Title: Homo sapiens CRKL (Crk-like protein) [P46109] (entries 1 to 249 of 999)

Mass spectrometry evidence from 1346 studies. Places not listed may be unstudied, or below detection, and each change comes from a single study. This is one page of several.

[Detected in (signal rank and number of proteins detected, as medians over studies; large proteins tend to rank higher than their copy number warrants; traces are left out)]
* HEK293T cells (Homo sapiens with Severe acute respiratory syndrome coronavirus 2) [#170 of 5200 (1 study)]
* H460 cells [#220 of 6500 (1 study)]
* K562 cells [#290 of 5900 (24 studies, middle half 230 to 360)]
* chorionic villi [#170 of 1500 (1 study)]
* telencephalic organoids [#350 of 5900 (1 study)]
* motor cortex [#260 of 3000 (1 study)]
* LPS141 cells [#420 of 6600 (1 study)]
* blood platelets [#260 of 2600 (4 studies, 220 to 620)]
* platelets [#310 of 3100 (7 studies, 190 to 350)]
* patient-derived tumoroids [#450 of 6600 (1 study)]
* stem cell-derived cerebral organoids [#420 of 5600 (1 study)]
* hESC-derived organoids [#500 of 7200 (1 study)]
* VL-17A cells [#500 of 6100 (1 study)]
* medulloblastoma [#570 of 7700 (2 studies, 520 to 630)]
* iPSC-derived cardiomyocyte differentiation culture [#440 of 4400 (1 study)]
* double-positive cells [#510 of 5800 (1 study)]
* pancreatic cancer cell lines [#420 of 3500 (1 study)]
* medulloblastoma tumor [#650 of 8300 (1 study)]
* HGEK-16 gingival keratinocytes (Homo sapiens with Aggregatibacter actinomycetemcomitans) [#410 of 3300 (1 study)]
* Hep3B2.1-7 cells [#580 of 6600 (1 study)]
* cerebral organoids [#540 of 5400 (9 studies, middle half 470 to 860)]
* GSC456 glioblastoma stem cells [#620 of 7000 (1 study)]
* iPSC-derived midbrain progenitor cells [#610 of 6700 (1 study)]
* DU145 cells [#600 of 6200 (2 studies, 500 to 690)]
* BeWo b30 cells [#490 of 4000 (1 study)]
* HGEK-16 gingival keratinocytes (Homo sapiens with Aggregatibacter aphrophilus) [#450 of 3300 (1 study)]
* CaOV3 cells [#560 of 5000 (1 study)]
* neurons [#600 of 5800 (1 study)]
* HEK293 Flp-In cells [#740 of 8400 (1 study)]
* HGEK-16 gingival keratinocytes (Homo sapiens with Aggregatibacter aphrophilus with Aggregatibacter actinomycetemcomitans) [#460 of 3300 (1 study)]
* RERF-LC-KJ cells [#470 of 3300 (1 study)]
* trophectoderm-like cells [#780 of 8600 (1 study)]
* pelvis bone marrow [#620 of 5500 (1 study)]
* LGG275 astrocytoma cells [#610 of 5300 (1 study)]
* ventricular zone [#450 of 2600 (1 study)]
* COR-L24 cells [#820 of 8500 (1 study)]
* stem cell-derived islets [#620 of 4700 (1 study)]
* SNU-C5 cells (Homo sapiens with Escherichia coli) [#880 of 9100 (1 study)]
* lymphoma cell lines [#880 of 9100 (1 study)]
* articular chondrocytes [#780 of 7200 (1 study)]
* mobilized peripheral blood CD34+ cells [#840 of 8300 (1 study)]
* HMy2.C1R cells [#820 of 7700 (1 study)]
* SNU-C5 cells [#840 of 8000 (1 study)]
* choroid plexus organoids [#770 of 6300 (1 study)]
* leukemic stem/progenitor cells [#860 of 7800 (1 study)]
* HGEK-16 gingival keratinocytes [#550 of 3100 (1 study)]
* brain organoids (Homo sapiens with Oropouche virus) [#720 of 5200 (1 study)]
* vertebra bone marrow [#740 of 5400 (1 study)]
* AC16 cells [#810 of 6500 (2 studies, 480 to 1100)]
* NT2 cells [#780 of 6100 (2 studies, 450 to 1100)]
* acute myeloid leukemia cells [#680 of 4300 (1 study)]
* premotor cortex [#630 of 3700 (1 study)]
* memory T cells [#780 of 5500 (1 study)]
* JeKo-1 cells [#790 of 5500 (1 study)]
* iPSC-derived dopaminergic neurons [#990 of 8800 (1 study)]
* NIH:OVCAR-3 cells [#750 of 4900 (1 study)]
* intestinal organoid monolayers (Homo sapiens with microbial community) [#850 of 6300 (1 study)]
* NB1 cells [#980 of 8300 (2 studies, 850 to 1100)]
* naive T cells [#790 of 5400 (1 study)]
* iPSC-derived neuronal cells [#950 of 7600 (1 study)]
* skull bone marrow [#720 of 4300 (1 study)]
* epidermis of skin equivalent [#660 of 3700 (1 study)]
* Huh-7 Lunet cells [#570 of 2700 (1 study)]
* differentiated neural progenitor cells [#840 of 5900 (1 study)]
* A431/CCKBR cells [#650 of 3500 (1 study)]
* ACH-3P cells [#560 of 2600 (1 study)]
* iPSC-derived podocytes [#650 of 3400 (1 study)]
* bone marrow reticulocytes [#470 of 1700 (1 study)]
* cortical organoids [#790 of 4800 (5 studies, 730 to 1100)]
* SQ20B cells [#640 of 3200 (1 study)]
* QH cells [#670 of 3500 (1 study)]
* Flp-In 293 cells [#990 of 7700 (1 study)]
* TEX cells [#950 of 6800 (1 study)]
* SW1990 cells [#980 of 7000 (1 study)]
* neural progenitor cells [#890 of 5700 (5 studies, 450 to 1300)]
* melanoma [#1000 of 7300 (3 studies, 910 to 3100)]
* Ewing sarcoma cells [#1000 of 7300 (1 study)]
* patient-derived glioblastoma cells [#750 of 4100 (1 study)]
* CD4+CCR6+ T cells [#840 of 5000 (1 study)]
* lentoid bodies [#1100 of 8700 (1 study)]
* diffuse intrinsic pontine glioma cells [#600 of 2600 (1 study)]
* endothelial colony forming cells [#1100 of 8300 (1 study)]
* WM-266-4 cells [#590 of 2500 (1 study)]
* reticulocytes [#410 of 1200 (1 study)]
* KBM-7 cells [#1000 of 7500 (1 study)]
* HEK293T cells [#850 of 4900 (49 studies, middle half 640 to 1200)]
* BE(2)-C cells [#900 of 5400 (2 studies, 870 to 930)]
* HCC1937 cells [#780 of 4100 (1 study)]
* MNT-1 cells [#930 of 5800 (2 studies, 900 to 950)]
* induced pluripotent stem cells [#1000 of 7200 (19 studies, middle half 820 to 1200)]
* spleen [#700 of 3200 (1 study)]
* H1299 cells [#1100 of 7300 (3 studies, 940 to 1100)]
* colorectal cancer organoids [#980 of 6200 (3 studies, 440 to 1300)]
* A2780 cells [#970 of 6100 (4 studies, 360 to 1300)]
* U-87 MG cells [#1100 of 7400 (3 studies, 530 to 1300)]
* pluripotent stem cell-derived neurons [#810 of 4100 (1 study)]
* tonsil [#890 of 5000 (1 study)]
* HL-60 cells [#860 of 4600 (6 studies, 400 to 2000)]
* U2OS cells [#900 of 5000 (19 studies, middle half 740 to 1100)]
* T-REx-293 cells [#1100 of 7100 (2 studies, 840 to 1300)]
* HCT-15 cells [#980 of 5900 (2 studies, 360 to 1600)]
* OVCAR-3 cells [#1100 of 7300 (3 studies, 1000 to 2700)]
* SNU-423 cells [#1000 of 6600 (1 study)]
* H1792 cells [#690 of 2900 (1 study)]
* frontal lobe [#700 of 3000 (1 study)]
* thymus [#720 of 3100 (1 study)]
* peripheral blood mononuclear cells [#1000 of 6100 (4 studies, 470 to 1300)]
* neural retina [#370 of 810 (1 study)]
* colon cancer cells [#1000 of 6100 (1 study)]
* HEK293A cells [#870 of 4400 (1 study)]
* umbilical cord blood [#620 of 2200 (1 study)]
* cerebral cortex [#990 of 5500 (5 studies, 610 to 1500)]
* SNU-387 cells [#1100 of 6300 (2 studies, 990 to 1100)]
* NT2-D1 cells [#930 of 4800 (1 study)]
* melanoma tumor [#700 of 2700 (1 study)]
* frontal cortex [#800 of 3500 (6 studies, 640 to 1200)]
* temporal cortex [#940 of 4800 (2 studies, 850 to 1000)]
* CD4+ T cells [#1200 of 7700 (3 studies, 820 to 3700)]
* pluripotent stem cells [#1000 of 5600 (1 study)]
* hepatic progenitor cells [#790 of 3400 (1 study)]
* NALM-6 cells [#1200 of 8100 (1 study)]
* Jurkat cells [#1100 of 6200 (17 studies, middle half 950 to 1200)]
* cultured adipocytes [#1100 of 6000 (1 study)]
* iPSC-derived midbrain dopaminergic neurons [#1100 of 6800 (2 studies, 1000 to 1300)]
* IGROV1 cells [#990 of 5200 (1 study)]
* Ewing sarcoma xenograft tumors (Homo sapiens with Mus musculus) [#1000 of 5600 (1 study)]
* MKL-1 cells (Homo sapiens with Merkel cell polyomavirus) [#870 of 3900 (1 study)]
* trophoblast stem cells [#1000 of 5200 (2 studies, 910 to 1100)]
* HMC3 cells [#1200 of 8100 (2 studies, 740 to 1800)]
* brain [#950 of 4700 (5 studies, 630 to 1100)]
* pancreatic neuroendocrine neoplasm [#1200 of 7000 (1 study)]
* HepAD38 cells [#930 of 4400 (1 study)]
* MM.1S cells [#1100 of 5600 (8 studies, middle half 840 to 1300)]
* medulla oblongata [#770 of 2900 (1 study)]
* PNT1A cells [#1000 of 5300 (1 study)]
* T24 cells [#940 of 4400 (4 studies, 830 to 1700)]
* neural stem cells [#1300 of 8400 (2 studies, 960 to 1600)]
* MD55A3 cells [#1300 of 7700 (1 study)]
* LP-1 cells [#1300 of 8100 (1 study)]
* dental pulp stem cells [#940 of 4400 (1 study)]
* monocytes [#780 of 3000 (3 studies, 660 to 1100)]
* teratoma [#840 of 3400 (1 study)]
* HEK293 cells [#1100 of 5500 (52 studies, middle half 880 to 1300)]
* OCI-Ly1 cells [#1300 of 7900 (1 study)]
* cortical plate [#730 of 2600 (1 study)]
* urothelial tumor cells [#880 of 3700 (1 study)]
* thrombus [#610 of 1800 (2 studies, 590 to 630)]
* Calu-3 cells (Homo sapiens with Severe acute respiratory syndrome coronavirus 2) [#1300 of 7400 (4 studies, 870 to 2000)]
* kidney organoids [#900 of 3800 (2 studies, 680 to 1100)]
* jejunal enteroids [#1200 of 6700 (1 study)]
* OV81.2 cells [#1200 of 7200 (1 study)]
* SiHa cells (Homo sapiens with Human papillomavirus type 16) [#920 of 3900 (1 study)]
* MOLM-13 cells [#1000 of 4800 (4 studies, 410 to 1600)]
* SH-SY5Y cells [#1200 of 7100 (15 studies, middle half 910 to 1700)]
* IMR-90 cells [#1300 of 7500 (1 study)]
* HepG2 cells [#1100 of 6000 (20 studies, middle half 990 to 1600)]
* JSQ-3 cells [#840 of 3300 (1 study)]
* HaCaT cells [#1100 of 5800 (5 studies, 640 to 2300)]
* regulatory T cells [#830 of 3100 (1 study)]
* Merkel cell carcinoma xenograft tumor (Homo sapiens with Mus musculus) [#1600 of 11000 (1 study)]
* EA.hy926 cells [#1300 of 7900 (2 studies)]
* 22Rv1 cells [#1100 of 5100 (9 studies, middle half 900 to 1300)]
* ChiPS4 cells [#940 of 3900 (1 study)]
* A431 cells [#1200 of 6200 (4 studies, 480 to 2100)]
* entorhinal cortex [#1100 of 4800 (1 study)]
* 2-cell embryo [#1200 of 6100 (1 study)]
* N/TERT keratinocytes [#1000 of 4700 (1 study)]
* Ramos cells [#1000 of 4500 (5 studies, 520 to 1600)]
* OPM-2 cells [#1400 of 8100 (1 study)]
* KM12 cells [#1200 of 6700 (1 study)]
* naive pluripotent stem cells [#1000 of 4300 (1 study)]
* low-grade serous ovarian carcinoma cell lines [#1100 of 5500 (1 study)]
* hTERT RPE-1 cells [#1300 of 7100 (3 studies, 840 to 1500)]
* CD3+ T cells [#860 of 3100 (1 study)]
* KARPAS-45 cells [#890 of 3400 (1 study)]
* urothelial tumoroids [#950 of 3800 (1 study)]
* liver metastasis [#1300 of 7000 (1 study)]
* SK-N-BE(2)-C cells [#1100 of 4700 (1 study)]
* HAP1 cells [#1300 of 7000 (12 studies, middle half 970 to 1600)]
* AsPC-1 cells [#1100 of 5300 (2 studies, 950 to 1300)]
* KURAMOCHI cells [#1100 of 5100 (1 study)]
* RC-K8 cells [#1400 of 7800 (1 study)]
* bronchial epithelial cells (Homo sapiens with Severe acute respiratory syndrome-related coronavirus) [#1100 of 5400 (1 study)]
* ALL-SIL cells [#900 of 3300 (1 study)]
* glioma stem cells [#1400 of 8500 (2 studies, 1100 to 1800)]
* dentate gyrus [#1100 of 4900 (1 study)]
* leukocytes [#460 of 880 (1 study)]
* SK-N-BE(2) cells [#1300 of 6600 (2 studies, 1200 to 1400)]
* MEL202 R625G-DEG cells [#1400 of 7900 (1 study)]
* cardiac microtissue [#900 of 3300 (1 study)]
* jejunal mucosa [#1300 of 6400 (1 study)]
* induced regulatory T cells [#930 of 3500 (1 study)]
* H441 cells [#1400 of 7700 (2 studies, 930 to 1900)]
* MDA-MB-415 cells [#1000 of 4000 (1 study)]
* AC16 cells (Homo sapiens with Severe acute respiratory syndrome coronavirus 2) [#1000 of 4400 (1 study)]
* oral squamous cell carcinoma [#1100 of 4600 (1 study)]
* OCI-AML3 cells [#1000 of 4300 (3 studies, 720 to 1400)]
* SK-N-BE(2) cells (Homo sapiens with Human alphaherpesvirus 3) [#1200 of 5600 (1 study)]
* HPB-ALL cells [#910 of 3200 (1 study)]
* iPSC-derived astrocytes [#1300 of 6900 (3 studies, 390 to 2300)]
* conventional CD4+ T cells [#880 of 3000 (1 study)]
* iPSC-derived neural cells [#1500 of 8300 (1 study)]
* Huh7 xenograft tumor (Homo sapiens with Mus musculus) [#1100 of 4400 (1 study)]
* peripheral blood leukocytes [#1000 of 4100 (1 study)]
* SUP-T1 cells [#840 of 2700 (2 studies, 770 to 900)]
* trigeminal ganglion [#770 of 2300 (1 study)]
* bronchial epithelial cells (Homo sapiens with Severe acute respiratory syndrome coronavirus 2) [#1200 of 5400 (1 study)]
* T47D cells [#1100 of 4300 (8 studies, middle half 840 to 1300)]
* neural stem cell spheroids [#840 of 2600 (1 study)]
* SK-MEL-239 cells [#1100 of 4700 (1 study)]
* synovial fibroblasts [#1000 of 4100 (2 studies, 670 to 1400)]
* SaOS-2 cells [#1200 of 5400 (2 studies, 840 to 1500)]
* glioblastoma cells [#980 of 3600 (7 studies, 760 to 1700)]
* K029A cells [#1300 of 6600 (1 study)]
* SET-2 cells [#1300 of 5900 (1 study)]
* LOUCY cells [#1000 of 3600 (1 study)]
* Purkinje cells [#960 of 3400 (1 study)]
* substantia nigra [#1200 of 5000 (2 studies, 770 to 1600)]
* pelvis [#1200 of 5400 (1 study)]
* GAMG cells [#1400 of 7000 (2 studies)]
* THP-1 cells [#1100 of 4400 (19 studies, middle half 950 to 1300)]
* hippocampal graft (Homo sapiens with Mus musculus) [#1500 of 7600 (1 study)]
* stratum corneum [#990 of 3500 (1 study)]
* parietal cortex [#1000 of 3700 (1 study)]
* chorionic villus [#430 of 680 (1 study)]
* HBEC3-KT cells [#1100 of 4600 (1 study)]
* MV4-11 cells [#1300 of 6300 (6 studies, 840 to 1800)]
* red blood cells [#470 of 800 (4 studies, 130 to 620)]
* BJ-5ta cells [#1300 of 6400 (1 study)]
* LX-2 cells [#1400 of 7300 (2 studies, 880 to 2000)]
* skin tumor [#1400 of 6500 (1 study)]
* THP-1 macrophages [#1100 of 4000 (10 studies, middle half 940 to 1300)]
* thoracic aorta [#1400 of 6800 (1 study)]
* AML cells [#1300 of 5800 (4 studies, 500 to 2400)]
* cardiac organoids [#1200 of 5200 (2 studies, 990 to 1500)]
* HCA2 fibroblasts [#750 of 2000 (1 study)]
* aortic valve [#1100 of 3800 (1 study)]
* Panc-1 cells [#1300 of 5900 (7 studies, 1200 to 1500)]
* 2102Ep cells [#970 of 3200 (1 study)]
* cerebellum [#1000 of 3700 (5 studies, 520 to 2200)]
* iPSC-derived neurons [#1400 of 6800 (6 studies, 640 to 2100)]
* JHOC-5 cells [#1400 of 6900 (2 studies, 1000 to 1800)]
* RKO cells [#1300 of 5900 (7 studies, 990 to 2400)]
* P12-ICHIKAWA cells [#990 of 3300 (1 study)]
* dermal fibroblasts [#1300 of 5700 (9 studies, middle half 1100 to 2000)]
* dermal microvascular endothelial cells [#1400 of 6700 (2 studies, 1200 to 1700)]
* B-ALL cells [#740 of 1800 (1 study)]
* ES-2 cells [#1200 of 4800 (1 study)]
* PC-3 cells [#1300 of 5800 (10 studies, middle half 1000 to 1800)]